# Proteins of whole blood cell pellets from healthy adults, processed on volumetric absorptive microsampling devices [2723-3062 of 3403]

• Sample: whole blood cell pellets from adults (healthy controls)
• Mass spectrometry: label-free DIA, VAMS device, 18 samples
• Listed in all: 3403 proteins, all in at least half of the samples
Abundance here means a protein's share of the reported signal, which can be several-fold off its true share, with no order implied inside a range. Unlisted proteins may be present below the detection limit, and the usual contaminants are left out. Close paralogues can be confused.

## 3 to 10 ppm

| gene | accession | protein name |
| --- | --- | --- |
| ABHD12 | Q8N2K0 | Lysophosphatidylserine lipase ABHD12 |
| ABLIM3 | O94929 | Actin-binding LIM protein 3 |
| ACSS1 | Q9NUB1 | Acetyl-coenzyme A synthetase 2-like, mitochondrial |
| ADGRE5 | P48960 | Adhesion G protein-coupled receptor E5 |
| AFG2B | Q9BVQ7 | ATPase family gene 2 protein homolog B |
| AGER | Q15109 | Advanced glycosylation end product-specific receptor |
| AIMP2 | Q13155 | Aminoacyl tRNA synthase complex-interacting multifunctional protein 2 |
| ALOX5 | P09917 | Polyunsaturated fatty acid 5-lipoxygenase |
| AP4B1 | Q9Y6B7 | AP-4 complex subunit beta-1 |
| ARHGAP6 | O43182 | Rho GTPase-activating protein 6 |
| ARL1 | P40616 | ADP-ribosylation factor-like protein 1 |
| ATP6V1C1 | P21283 | V-type proton ATPase subunit C 1 |
| BRK1 | Q8WUW1 | Protein BRICK1 |
| BTN3A2 | P78410 | Butyrophilin subfamily 3 member A2 |
| CAMK2G/CAMK2D | Q13555 | Calcium/calmodulin-dependent protein kinase type II subunit gamma |
| CAPG | P40121 | Macrophage-capping protein |
| CASP8 | Q14790 | Caspase-8 |
| CCDC90B | Q9GZT6 | Coiled-coil domain-containing protein 90B, mitochondrial |
| CCDC93 | Q567U6 | Coiled-coil domain-containing protein 93 |
| CLDN3 | O15551 | Claudin-3 |
| CLPTM1L | Q96KA5 | Lipid scramblase CLPTM1L |
| CNOT1 | A5YKK6 | CCR4-NOT transcription complex subunit 1 |
| COA3 | Q9Y2R0 | Cytochrome c oxidase assembly factor 3 homolog, mitochondrial |
| COMMD3 | Q9UBI1 | COMM domain-containing protein 3 |
| CRBN | Q96SW2 | Protein cereblon |
| DEF6 | Q9H4E7 | Differentially expressed in FDCP 6 homolog |
| DNAJB6 | O75190 | DnaJ homolog subfamily B member 6 |
| DNAJC11 | Q9NVH1 | DnaJ homolog subfamily C member 11 |
| DOCK10 | Q96BY6 | Dedicator of cytokinesis protein 10 |
| DPP7 | Q9UHL4 | Dipeptidyl peptidase 2 |
| EFL1 | Q7Z2Z2 | Elongation factor-like GTPase 1 |
| EIF3L | Q9Y262 | Eukaryotic translation initiation factor 3 subunit L |
| ELAVL1 | Q15717 | ELAV-like protein 1 |
| FEN1 | P39748 | Flap endonuclease 1 |
| FKBP11 | Q9NYL4 | Peptidyl-prolyl cis-trans isomerase FKBP11 |
| FKBP15 | Q5T1M5 | FK506-binding protein 15 |
| GALNT1 | Q10472 | Polypeptide N-acetylgalactosaminyltransferase 1 |
| GEMIN4 | P57678 | Gem-associated protein 4 |
| GHDC | Q8N2G8 | GH3 domain-containing protein |
| GK | P32189 | Glycerol kinase |
| GOLPH3 | Q9H4A6 | Golgi phosphoprotein 3 |
| GRN | P28799 | Progranulin |
| HDGF | P51858 | Hepatoma-derived growth factor |
| HVCN1 | Q96D96 | Voltage-gated hydrogen channel 1 |
| IGHD | P01880 | Immunoglobulin heavy constant delta |
| IKBIP | Q70UQ0 | Inhibitor of nuclear factor kappa-B kinase-interacting protein |
| INSR | P06213 | Insulin receptor |
| JMY | Q8N9B5 | Junction-mediating and -regulatory protein |
| KHSRP | Q92945 | Far upstream element-binding protein 2 |
| KLC3 | Q6P597 | Kinesin light chain 3 |
| KSR1 | Q8IVT5 | Kinase suppressor of Ras 1 |
| LRRC75A | Q8NAA5 | Leucine-rich repeat-containing protein 75A |
| MAPDA | Q6DHV7 | N6-Methyl-AMP deaminase |
| MFSD6 | Q6ZSS7 | Major facilitator superfamily domain-containing protein 6 |
| MT-ND4 | P03905 | NADH-ubiquinone oxidoreductase chain 4 |
| MTM1 | Q13496 | Myotubularin |
| MYD88 | Q99836 | Myeloid differentiation primary response protein MyD88 |
| NCL | P19338 | Nucleolin |
| NDUFS2 | O75306 | NADH dehydrogenase [ubiquinone] iron-sulfur protein 2, mitochondrial |
| NUBP1 | P53384 | Cytosolic Fe-S cluster assembly factor NUBP1 |
| OSTC | Q9NRP0 | Oligosaccharyltransferase complex subunit OSTC |
| OTULINL | Q9NUU6 | Inactive ubiquitin thioesterase OTULINL |
| PADI2 | Q9Y2J8 | Protein-arginine deiminase type-2 |
| PARP12 | Q9H0J9 | Protein mono-ADP-ribosyltransferase PARP12 |
| PEX11B | O96011 | Peroxisomal membrane protein 11B |
| PF4V1 | P10720 | Platelet factor 4 variant |
| PIK3CG | P48736 | Phosphatidylinositol 4,5-bisphosphate 3-kinase catalytic subunit gamma isoform |
| PKHD1L1 | Q86WI1 | Fibrocystin-L |
| PPOX | P50336 | Protoporphyrinogen oxidase |
| PREB | Q9HCU5 | Guanine nucleotide-exchange factor SEC12 |
| PREX1 | Q8TCU6 | Phosphatidylinositol 3,4,5-trisphosphate-dependent Rac exchanger 1 protein |
| PRG4 | Q92954 | Proteoglycan 4 |
| PTER | Q96BW5 | N-acetyltaurine hydrolase |
| RABGAP1 | Q9Y3P9 | Rab GTPase-activating protein 1 |
| RHEB | Q15382 | GTP-binding protein Rheb |
| RHOT1 | Q8IXI2 | Mitochondrial Rho GTPase 1 |
| RMC1 | Q96DM3 | Regulator of MON1-CCZ1 complex |
| RPL24 | P83731 | Large ribosomal subunit protein eL24 |
| RPL38 | P63173 | Large ribosomal subunit protein eL38 |
| RRAS | P10301 | Ras-related protein R-Ras |
| S100A12 | P80511 | Protein S100-A12 |
| SF3B1 | O75533 | Splicing factor 3B subunit 1 |
| SH3GLB1 | Q9Y371 | Endophilin-B1 |
| SHISA4 | Q96DD7 | Protein shisa-4 |
| SIGLEC9 | Q9Y336 | Sialic acid-binding Ig-like lectin 9 |
| SLC9A1 | P19634 | Sodium/hydrogen exchanger 1 |
| SMAP2 | Q8WU79 | Stromal membrane-associated protein 2 |
| SNRPD3 | P62318 | Small nuclear ribonucleoprotein Sm D3 |
| SNX3 | O60493 | Sorting nexin-3 |
| STK16 | O75716 | Serine/threonine-protein kinase 16 |
| STXBP1 | P61764 | Syntaxin-binding protein 1 |
| SUMF2 | Q8NBJ7 | Inactive C-alpha-formylglycine-generating enzyme 2 |
| SYTL1 | Q8IYJ3 | Synaptotagmin-like protein 1 |
| TATDN3 | Q17R31 | Deoxyribonuclease TATDN3 |
| TBXA2R | P21731 | Thromboxane A2 receptor |
| TFAM | Q00059 | Transcription factor A, mitochondrial |
| TFPI | P10646 | Tissue factor pathway inhibitor |
| TMED3 | Q9Y3Q3 | Transmembrane emp24 domain-containing protein 3 |
| TRAF3IP3 | Q9Y228 | TRAF3-interacting JNK-activating modulator |
| TRAPPC3 | O43617 | Trafficking protein particle complex subunit 3 |
| TRIOBP | Q9H2D6 | TRIO and F-actin-binding protein |
| TSPAN33 | Q86UF1 | Tetraspanin-33 |
| U2AF1 | Q01081 | Splicing factor U2AF 35 kDa subunit |
| UBE2J1 | Q9Y385 | Ubiquitin-conjugating enzyme E2 J1 |
| VAV3 | Q9UKW4 | Guanine nucleotide exchange factor VAV3 |
| VPS28 | Q9UK41 | Vacuolar protein sorting-associated protein 28 homolog |
| VPS53 | Q5VIR6 | Vacuolar protein sorting-associated protein 53 homolog |
| ZFYVE1 | Q9HBF4 | Zinc finger FYVE domain-containing protein 1 |
| ZFYVE27 | Q5T4F4 | Protrudin |

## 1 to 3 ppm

| symbol | accession | protein |
| --- | --- | --- |
| ACADSB | P45954 | Short/branched chain specific acyl-CoA dehydrogenase, mitochondrial |
| ADGRE3 | Q9BY15 | Adhesion G protein-coupled receptor E3 |
| AFMID | Q63HM1 | Kynurenine formamidase |
| AGPAT5 | Q9NUQ2 | 1-acyl-sn-glycerol-3-phosphate acyltransferase epsilon |
| AKT2 | P31751 | RAC-beta serine/threonine-protein kinase |
| ALDH5A1 | P51649 | Succinate-semialdehyde dehydrogenase, mitochondrial |
| ALS2 | Q96Q42 | Alsin |
| AMBRA1 | Q9C0C7 | Activating molecule in BECN1-regulated autophagy protein 1 |
| ANGPT1 | Q15389 | Angiopoietin-1 |
| ANKRD22 | Q5VYY1 | Ankyrin repeat domain-containing protein 22 |
| ANXA5 | P08758 | Annexin A5 |
| APAF1 | O14727 | Apoptotic protease-activating factor 1 |
| APOA5 | Q6Q788 | Apolipoprotein A-V |
| APPL2 | Q8NEU8 | DCC-interacting protein 13-beta |
| ARHGAP25 | P42331 | Rho GTPase-activating protein 25 |
| ASMTL | O95671 | Probable bifunctional dTTP/UTP pyrophosphatase/methyltransferase protein |
| ASPH | Q12797 | Aspartyl/asparaginyl beta-hydroxylase |
| ATG2B | Q96BY7 | Autophagy-related protein 2 homolog B |
| ATM | Q13315 | Serine-protein kinase ATM |
| ATP6V0A2 | Q9Y487 | V-type proton ATPase 116 kDa subunit a 2 |
| B3GAT3 | O94766 | Galactosylgalactosylxylosylprotein 3-beta-glucuronosyltransferase 3 |
| BDH1 | Q02338 | D-beta-hydroxybutyrate dehydrogenase, mitochondrial |
| BLTP2 | Q14667 | Bridge-like lipid transfer protein family member 2 |
| BTD | P43251 | Biotinidase |
| C2 | P06681 | Complement C2 |
| CALHM5 | Q8N5C1 | Calcium homeostasis modulator protein 5 |
| CAMK1 | Q14012 | Calcium/calmodulin-dependent protein kinase type 1 |
| CAMK2D | Q13557 | Calcium/calmodulin-dependent protein kinase type II subunit delta |
| CCDC134 | Q9H6E4 | Coiled-coil domain-containing protein 134 |
| CCDC51 | Q96ER9 | Mitochondrial potassium channel |
| CCDC88A | Q3V6T2 | Girdin |
| CD2 | P06729 | T-cell surface antigen CD2 |
| CD33 | P20138 | Myeloid cell surface antigen CD33 |
| CD5 | P06127 | T-cell surface glycoprotein CD5 |
| CD74 | P04233 | HLA class II histocompatibility antigen gamma chain |
| CDA | P32320 | Cytidine deaminase |
| CHORDC1 | Q9UHD1 | Cysteine and histidine-rich domain-containing protein 1 |
| CISD1 | Q9NZ45 | CDGSH iron-sulfur domain-containing protein 1 |
| CLDN5 | O00501 | Claudin-5 |
| CLEC2L | P0C7M8 | C-type lectin domain family 2 member L |
| CLEC3B | P05452 | Tetranectin |
| CLPTM1 | O96005 | Putative lipid scramblase CLPTM1 |
| CNBP | P62633 | CCHC-type zinc finger nucleic acid binding protein |
| CNPY3 | Q9BT09 | Protein canopy homolog 3 |
| COG5 | Q9UP83 | Conserved oligomeric Golgi complex subunit 5 |
| COX6A1 | P12074 | Cytochrome c oxidase subunit 6A1, mitochondrial |
| CPT2 | P23786 | Carnitine O-palmitoyltransferase 2, mitochondrial |
| CSNK1G3 | Q9Y6M4 | Casein kinase I isoform gamma-3 |
| CSNK2A1 | P68400 | Casein kinase II subunit alpha |
| CTSW | P56202 | Cathepsin W |
| DCAF1 | Q9Y4B6 | DDB1- and CUL4-associated factor 1 |
| DCAF12 | Q5T6F0 | DDB1- and CUL4-associated factor 12 |
| DDX6 | P26196 | Probable ATP-dependent RNA helicase DDX6 |
| DENND4A | Q7Z401 | C-myc promoter-binding protein |
| DHRS1 | Q96LJ7 | Dehydrogenase/reductase SDR family member 1 |
| DHX29 | Q7Z478 | ATP-dependent RNA helicase DHX29 |
| DNAJA1 | P31689 | DnaJ homolog subfamily A member 1 |
| DNAJC3 | Q13217 | DnaJ homolog subfamily C member 3 |
| DOCK7 | Q96N67 | Dedicator of cytokinesis protein 7 |
| DPAGT1 | Q9H3H5 | UDP-N-acetylglucosamine--dolichyl-phosphate N-acetylglucosaminephosphotransferase |
| DYRK1A | Q13627 | Dual specificity tyrosine-phosphorylation-regulated kinase 1A |
| EEF1E1 | O43324 | Eukaryotic translation elongation factor 1 epsilon-1 |
| EFEMP1 | Q12805 | EGF-containing fibulin-like extracellular matrix protein 1 |
| EFHD2 | Q96C19 | EF-hand domain-containing protein D2 |
| EFTUD2 | Q15029 | 116 kDa U5 small nuclear ribonucleoprotein component |
| EHHADH | Q08426 | Peroxisomal bifunctional enzyme |
| EIF3G | O75821 | Eukaryotic translation initiation factor 3 subunit G |
| EIF3I | Q13347 | Eukaryotic translation initiation factor 3 subunit I |
| EMC8 | O43402 | ER membrane protein complex subunit 8 |
| ERLEC1 | Q96DZ1 | Endoplasmic reticulum lectin 1 |
| ETFDH | Q16134 | Electron transfer flavoprotein-ubiquinone oxidoreductase, mitochondrial |
| EXOC3L2 | Q2M3D2 | Exocyst complex component 3-like protein 2 |
| F10 | P00742 | Coagulation factor X |
| F9 | P00740 | Coagulation factor IX |
| FAAH | O00519 | Fatty-acid amide hydrolase 1 |
| FAM120A | Q9NZB2 | Constitutive coactivator of PPAR-gamma-like protein 1 |
| FAM20B | O75063 | Glycosaminoglycan xylosylkinase |
| FAM3C | Q92520 | Protein FAM3C |
| FBLN5 | Q9UBX5 | Fibulin-5 |
| FGGY | Q96C11 | FGGY carbohydrate kinase domain-containing protein |
| FNBP1L | Q5T0N5 | Formin-binding protein 1-like |
| FNTB | P49356 | Protein farnesyltransferase subunit beta |
| FRMD4B | Q9Y2L6 | FERM domain-containing protein 4B |
| FTL | P02792 | Ferritin light chain |
| FUBP3 | Q96I24 | Far upstream element-binding protein 3 |
| FYCO1 | Q9BQS8 | FYVE and coiled-coil domain-containing protein 1 |
| GFPT1 | Q06210 | Glutamine--fructose-6-phosphate aminotransferase [isomerizing] 1 |
| GOLGA5 | Q8TBA6 | Golgin subfamily A member 5 |
| GOLIM4 | O00461 | Golgi integral membrane protein 4 |
| GOLT1B | Q9Y3E0 | Vesicle transport protein GOT1B |
| GPAT4 | Q86UL3 | Glycerol-3-phosphate acyltransferase 4 |
| GPR180 | Q86V85 | Integral membrane protein GPR180 |
| GUCY1A1 | Q02108 | Guanylate cyclase soluble subunit alpha-1 |
| GZMK | P49863 | Granzyme K |
| HACD4 | Q5VWC8 | Very-long-chain (3R)-3-hydroxyacyl-CoA dehydratase 4 |
| HIBCH | Q6NVY1 | 3-hydroxyisobutyryl-CoA hydrolase, mitochondrial |
| HMOX2 | P30519 | Heme oxygenase 2 |
| HSP90AB2P | Q58FF8 | Putative heat shock protein HSP 90-beta 2 |
| IDH3B | O43837 | Isocitrate dehydrogenase [NAD] subunit beta, mitochondrial |
| IGF2 | P01344 | Insulin-like growth factor 2 |
| IGHV1-18 | A0A0C4DH31 | Immunoglobulin heavy variable 1-18 |
| IGHV3-49 | A0A0A0MS15 | Immunoglobulin heavy variable 3-49 |
| INTS1 | Q8N201 | Integrator complex subunit 1 |
| JAK1 | P23458 | Tyrosine-protein kinase JAK1 |
| KBTBD11 | O94819 | Kelch repeat and BTB domain-containing protein 11 |
| KHNYN | O15037 | Protein KHNYN |
| KIAA0513 | O60268 | Uncharacterized protein KIAA0513 |
| KIF13B | Q9NQT8 | Kinesin-like protein KIF13B |
| L3HYPDH | Q96EM0 | Trans-3-hydroxy-L-proline dehydratase |
| LAMTOR5 | O43504 | Ragulator complex protein LAMTOR5 |
| LMBRD2 | Q68DH5 | G-protein coupled receptor-associated protein LMBRD2 |
| LONP1 | P36776 | Lon protease homolog, mitochondrial |
| LPCAT1 | Q8NF37 | Lysophosphatidylcholine acyltransferase 1 |
| LRRC32 | Q14392 | Transforming growth factor beta activator LRRC32 |
| LUC7L2 | Q9Y383 | Putative RNA-binding protein Luc7-like 2 |
| LY75 | O60449 | Lymphocyte antigen 75 |
| LYST | Q99698 | Lysosomal-trafficking regulator |
| MAGOH/MAGOHB | P61326 | Protein mago nashi homolog |
| MANF | P55145 | Mesencephalic astrocyte-derived neurotrophic factor |
| MKRN1 | Q9UHC7 | E3 ubiquitin-protein ligase makorin-1 |
| MMP8 | P22894 | Neutrophil collagenase |
| MPL | P40238 | Thrombopoietin receptor |
| MSRA | Q9UJ68 | Mitochondrial peptide methionine sulfoxide reductase |
| MTA2 | O94776 | Metastasis-associated protein MTA2 |
| MTMR1 | Q13613 | Phosphatidylinositol-3-phosphate phosphatase MTMR1 |
| MTSS1 | O43312 | Protein MTSS 1 |
| MTX2 | O75431 | Metaxin-2 |
| MX2 | P20592 | Interferon-induced GTP-binding protein Mx2 |
| NAA10 | P41227 | N-alpha-acetyltransferase 10 |
| NAPEPLD | Q6IQ20 | N-acyl-phosphatidylethanolamine-hydrolyzing phospholipase D |
| NDUFA6 | P56556 | NADH dehydrogenase [ubiquinone] 1 alpha subcomplex subunit 6 |
| NDUFS3 | O75489 | NADH dehydrogenase [ubiquinone] iron-sulfur protein 3, mitochondrial |
| NEDD4/NEDD4L | P46934 | E3 ubiquitin-protein ligase NEDD4 |
| NF1 | P21359 | Neurofibromin |
| NMT1 | P30419 | Glycylpeptide N-tetradecanoyltransferase 1 |
| NOP58 | Q9Y2X3 | Nucleolar protein 58 |
| NPM1 | P06748 | Nucleophosmin |
| NT5DC1 | Q5TFE4 | 5'-nucleotidase domain-containing protein 1 |
| NUDCD1 | Q96RS6 | NudC domain-containing protein 1 |
| NUDT5 | Q9UKK9 | ADP-sugar pyrophosphatase |
| NUP160 | Q12769 | Nuclear pore complex protein Nup160 |
| OAT | P04181 | Ornithine aminotransferase, mitochondrial |
| OLR1 | P78380 | Oxidized low-density lipoprotein receptor 1 |
| OSBPL3 | Q9H4L5 | Oxysterol-binding protein-related protein 3 |
| PDK3 | Q15120 | [Pyruvate dehydrogenase (acetyl-transferring)] kinase isozyme 3, mitochondrial |
| PEAK3 | Q6ZS72 | Protein PEAK3 |
| PEX14 | O75381 | Peroxisomal membrane protein PEX14 |
| PGAM5 | Q96HS1 | Serine/threonine-protein phosphatase PGAM5, mitochondrial |
| PGLYRP1 | O75594 | Peptidoglycan recognition protein 1 |
| PIK3R6 | Q5UE93 | Phosphoinositide 3-kinase regulatory subunit 6 |
| PIN4 | Q9Y237 | Peptidyl-prolyl cis-trans isomerase NIMA-interacting 4 |
| PLBD1 | Q6P4A8 | Phospholipase B-like 1 |
| PLOD1 | Q02809 | Procollagen-lysine,2-oxoglutarate 5-dioxygenase 1 |
| POGLUT1 | Q8NBL1 | Protein O-glucosyltransferase 1 |
| PPCS | Q9HAB8 | Phosphopantothenate--cysteine ligase |
| PPP1R12C | Q9BZL4 | Protein phosphatase 1 regulatory subunit 12C |
| PRPF8 | Q6P2Q9 | Pre-mRNA-processing-splicing factor 8 |
| PTDSS1 | P48651 | Phosphatidylserine synthase 1 |
| PTK2B | Q14289 | Protein-tyrosine kinase 2-beta |
| QSOX1 | O00391 | Sulfhydryl oxidase 1 |
| RAB13 | P51153 | Ras-related protein Rab-13 |
| RAB3D | O95716 | Ras-related protein Rab-3D |
| RAB9A | P51151 | Ras-related protein Rab-9A |
| RCN2 | Q14257 | Reticulocalbin-2 |
| RELA | Q04206 | Transcription factor p65 |
| RFTN1 | Q14699 | Raftlin |
| RGS18 | Q9NS28 | Regulator of G-protein signaling 18 |
| RHBDD1 | Q8TEB9 | Rhomboid-related protein 4 |
| RHOT2 | Q8IXI1 | Mitochondrial Rho GTPase 2 |
| RICTOR | Q6R327 | Rapamycin-insensitive companion of mTOR |
| RIT1 | Q92963 | GTP-binding protein Rit1 |
| RNF170 | Q96K19 | E3 ubiquitin-protein ligase RNF170 |
| RRAGC | Q9HB90 | Ras-related GTP-binding protein C |
| RUSF1 | Q96GQ5 | RUS family member 1 |
| SEC23B | Q15437 | Protein transport protein Sec23B |
| SEPTIN1 | Q8WYJ6 | Septin-1 |
| SIDT1 | Q9NXL6 | SID1 transmembrane family member 1 |
| SIGIRR | Q6IA17 | Single Ig IL-1-related receptor |
| SIPA1 | Q96FS4 | Signal-induced proliferation-associated protein 1 |
| SIRT5 | Q9NXA8 | NAD-dependent protein deacylase sirtuin-5, mitochondrial |
| SLC16A7 | O60669 | Monocarboxylate transporter 2 |
| SLC17A5 | Q9NRA2 | Sialin |
| SLC1A5 | Q15758 | Neutral amino acid transporter B(0) |
| SLC25A10 | Q9UBX3 | Mitochondrial dicarboxylate carrier |
| SLC35B2 | Q8TB61 | Adenosine 3'-phospho 5'-phosphosulfate transporter 1 |
| SLC37A1 | P57057 | Glucose-6-phosphate exchanger SLC37A1 |
| SLC6A4 | P31645 | Sodium-dependent serotonin transporter |
| SLFN5 | Q08AF3 | Schlafen family member 5 |
| SMC1A | Q14683 | Structural maintenance of chromosomes protein 1A |
| SMPDL3B | Q92485 | Acid sphingomyelinase-like phosphodiesterase 3b |
| SNU13 | P55769 | NHP2-like protein 1 |
| SPART | Q8N0X7 | Spartin |
| SPP2 | Q13103 | Secreted phosphoprotein 24 |
| SQSTM1 | Q13501 | Sequestosome-1 |
| SRGN | P10124 | Serglycin |
| STARD3NL | O95772 | STARD3 N-terminal-like protein |
| STEAP4 | Q687X5 | Metalloreductase STEAP4 |
| STRN | O43815 | Striatin |
| STRN4 | Q9NRL3 | Striatin-4 |
| SURF1 | Q15526 | Surfeit locus protein 1 |
| TAOK1 | Q7L7X3 | Serine/threonine-protein kinase TAO1 |
| TECPR1 | Q7Z6L1 | Tectonin beta-propeller repeat-containing protein 1 |
| TEX2 | Q8IWB9 | Testis-expressed protein 2 |
| TIMM9 | Q9Y5J7 | Mitochondrial import inner membrane translocase subunit Tim9 |
| TM6SF1 | Q9BZW5 | Transmembrane 6 superfamily member 1 |
| TMX2 | Q9Y320 | Thioredoxin-related transmembrane protein 2 |
| TNFRSF10C | O14798 | Tumor necrosis factor receptor superfamily member 10C |
| TOLLIP | Q9H0E2 | Toll-interacting protein |
| TOMM22 | Q9NS69 | Mitochondrial import receptor subunit TOM22 homolog |
| TOP2B | Q02880 | DNA topoisomerase 2-beta |
| TPCN1 | Q9ULQ1 | Two pore channel protein 1 |
| TRA2B | P62995 | Transformer-2 protein homolog beta |
| TRIM28 | Q13263 | Transcription intermediary factor 1-beta |
| TSPAN32 | Q96QS1 | Tetraspanin-32 |
| TTC7A | Q9ULT0 | Tetratricopeptide repeat protein 7A |
| TUBGCP3 | Q96CW5 | Gamma-tubulin complex component 3 |
| TUT7 | Q5VYS8 | Terminal uridylyltransferase 7 |
| UACA | Q9BZF9 | Uveal autoantigen with coiled-coil domains and ankyrin repeats |
| UBASH3A | P57075 | Ubiquitin-associated and SH3 domain-containing protein A |
| UNK | Q9C0B0 | RING finger protein unkempt homolog |
| UPF3B | Q9BZI7 | Regulator of nonsense transcripts 3B |
| USP19 | O94966 | Ubiquitin carboxyl-terminal hydrolase 19 |
| VPS35L | Q7Z3J2 | VPS35 endosomal protein-sorting factor-like |
| WDR11 | Q9BZH6 | WD repeat-containing protein 11 |
| WDR13 | Q9H1Z4 | WD repeat-containing protein 13 |
| WDR48 | Q8TAF3 | WD repeat-containing protein 48 |
| WDR7 | Q9Y4E6 | WD repeat-containing protein 7 |
| WWP2 | O00308 | NEDD4-like E3 ubiquitin-protein ligase WWP2 |
| XRCC5 | P13010 | X-ray repair cross-complementing protein 5 |
| ZDHHC18 | Q9NUE0 | Palmitoyltransferase ZDHHC18 |
| ZNF511 | Q8NB15 | Zinc finger protein 511 |